Title: Neopterin

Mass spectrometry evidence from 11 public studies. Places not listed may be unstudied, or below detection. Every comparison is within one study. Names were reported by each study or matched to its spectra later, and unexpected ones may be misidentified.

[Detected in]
- urine (Homo sapiens) | 3 studies
- blood serum (Homo sapiens) | 1 study
- liver (Homo sapiens) | 1 study
- feces (Homo sapiens) | 1 study
- thyroid (Homo sapiens) | 1 study
- liver (Mus musculus) | 1 study
- tadpole (Xenopus tropicalis) | 1 study
- whole tadpole (Xenopus tropicalis) | 1 study

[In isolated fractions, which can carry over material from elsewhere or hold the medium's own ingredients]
- reactor water, culture medium (microbial community) | 1 study

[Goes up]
- high-fat diet vs chow diet [liver of adult male C57BL/6 mice]: 2.3× (n=4)

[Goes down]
- age 2 months vs birth [feces of infants and young children]: 7× (n=40)
- age 6 months vs birth [feces of infants and young children]: 8.2× (n=40)
- age 24 months vs birth [feces of infants and young children]: 12× (n=40)